Daphnia magna EOG090X0AU0 Eukaryotic translation initiation factor 3 subunit M

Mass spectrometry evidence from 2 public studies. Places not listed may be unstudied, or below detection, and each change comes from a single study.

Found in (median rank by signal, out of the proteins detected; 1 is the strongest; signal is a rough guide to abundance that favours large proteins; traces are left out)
  gut; #1100 of 5000 (1 study)
  whole organism; #800 of 2300 (1 study)
  whole body; #1200 of 4400 (1 study)